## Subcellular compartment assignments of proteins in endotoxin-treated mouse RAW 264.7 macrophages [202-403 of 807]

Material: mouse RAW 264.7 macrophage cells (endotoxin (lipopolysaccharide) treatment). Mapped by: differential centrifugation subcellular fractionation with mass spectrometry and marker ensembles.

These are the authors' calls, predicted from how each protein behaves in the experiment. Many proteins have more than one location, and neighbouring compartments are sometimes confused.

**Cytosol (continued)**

| gene name | note |
| --- | --- |
| Ppid |  |
| Ppp1cb |  |
| Ppp2ca |  |
| Ppp2r1a |  |
| Prdx2 |  |
| Prdx6 |  |
| Prkacb |  |
| Prmt1 |  |
| Psat1 |  |
| Psma1 |  |
| Psma2 |  |
| Psma3 |  |
| Psma4 |  |
| Psma6 |  |
| Psma7 |  |
| Psmb1 |  |
| Psmb2 |  |
| Psmb3 |  |
| Psmb4 |  |
| Psmb5 |  |
| Psmb6 |  |
| Psmb7 |  |
| Psmb8 |  |
| Psmc1 |  |
| Psmc2 |  |
| Psmc5 |  |
| Psmc6 |  |
| Psmd1 |  |
| Psmd11 |  |
| Psmd13 |  |
| Psmd14 |  |
| Psmd2 |  |
| Psmd3 |  |
| Psmd6 |  |
| Psmd7 |  |
| Psmd8 |  |
| Psme2 |  |
| Ptk2b |  |
| Ptma | annotated in UniProt as nucleus |
| Ptms |  |
| Qars1 |  |
| Ran |  |
| Rars1 |  |
| Rnh1 |  |
| Rock2 |  |
| Rps27a |  |
| S100a10 |  |
| S100a11 |  |
| S100a4 |  |
| Samhd1 | annotated in UniProt as nucleus and chromosome |
| Sars1 |  |
| Selenof | annotated in UniProt as endoplasmic reticulum |
| Serpinb6 |  |
| Set |  |
| Sfn |  |
| Skp1 |  |
| Snx9 |  |
| Sod1 |  |
| Sptbn1 |  |
| Srm |  |
| St13 |  |
| Stap1 |  |
| Stat1 |  |
| Stip1 |  |
| Strn3 |  |
| Syk |  |
| Taldo1 |  |
| Tars1 |  |
| Tcea1 | annotated in UniProt as nucleus |
| Tcp1 |  |
| Tial1 |  |
| Tkt |  |
| Tpm4 |  |
| Tpp2 |  |
| Tpt1 |  |
| Trmt112 |  |
| Trnt1 |  |
| Tsr1 | annotated in UniProt as nucleus and nucleolus |
| Tuba4a |  |
| Tubb4b |  |
| Tubb5 |  |
| Tubb6 |  |
| Twf2 |  |
| Txn |  |
| Txnl1 |  |
| Uba1 |  |
| Ube2k |  |
| Ube2m |  |
| Ufm1 |  |
| Uso1 |  |
| Usp14 |  |
| Usp5 |  |
| Usp7 |  |
| Vars1 |  |
| Vat1 |  |
| Vcl |  |
| Vcp |  |
| Vim |  |
| Vps36 |  |
| Vwa5a |  |
| Wars1 |  |
| Wdr1 |  |
| Wdr77 |  |
| Ykt6 |  |
| Ywhae |  |
| Ywhag |  |
| Ywhah |  |
| Ywhaq |  |
| Ywhaz |  |

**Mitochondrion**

| gene | note |
| --- | --- |
| Abcb7 |  |
| Acaa2 |  |
| Acadl |  |
| Acadm |  |
| Acadsb |  |
| Acadvl |  |
| Acat1 |  |
| Aco2 |  |
| Acod1 |  |
| Acot13 |  |
| Acot2 |  |
| Acot9 |  |
| Acp6 |  |
| Acsf3 |  |
| Afg3l2 |  |
| Agpat5 |  |
| Aifm1 |  |
| Ak2 |  |
| Ak3 |  |
| Ak4 |  |
| Aldh18a1 |  |
| Aldh1l2 |  |
| Aldh2 |  |
| Aldh4a1 |  |
| Atad1 |  |
| Atad3a |  |
| Atp11b | annotated in UniProt as recycling endosome membrane and early endosome |
| Atp5f1a |  |
| Atp5f1b |  |
| Atp5f1c |  |
| Atp5f1d |  |
| Atp5f1e |  |
| Atp5me |  |
| Atp5mf |  |
| Atp5pb |  |
| Atp5pd |  |
| Atp5po |  |
| Bcat2 |  |
| Bckdha |  |
| Bckdhb |  |
| Bcl2l13 |  |
| Bdh1 |  |
| Bola1 |  |
| Bphl |  |
| C1qbp |  |
| Chchd3 |  |
| Clpb |  |
| Clpp |  |
| Clpx |  |
| Comtd1 | annotated in UniProt as membrane |
| Cox4i1 |  |
| Cox5a |  |
| Cox5b |  |
| Cox6a1 |  |
| Cpox |  |
| Cs |  |
| Cyb5b |  |
| Cyb5r1 | annotated in UniProt as membrane |
| Cyc1 |  |
| Cycs |  |
| Dars2 |  |
| Dbt |  |
| Dglucy |  |
| Dhx30 |  |
| Dlat |  |
| Dlst |  |
| Dnaja3 |  |
| Dnajc11 |  |
| Ech1 |  |
| Echs1 |  |
| Eci1 |  |
| Etfa |  |
| Etfb |  |
| Etfdh |  |
| Faf2 | annotated in UniProt as cytoplasm and lipid droplet |
| Fdxr |  |
| Fh |  |
| Fkbp2 | annotated in UniProt as endoplasmic reticulum |
| Gatd3 |  |
| Gatm |  |
| Gcat |  |
| Gfm1 |  |
| Gfm2 |  |
| Gk |  |
| Glud1 |  |
| Got2 |  |
| Gpd2 |  |
| Grpel1 |  |
| Hadh |  |
| Hadha |  |
| Hadhb |  |
| Hars2 |  |
| Hibadh |  |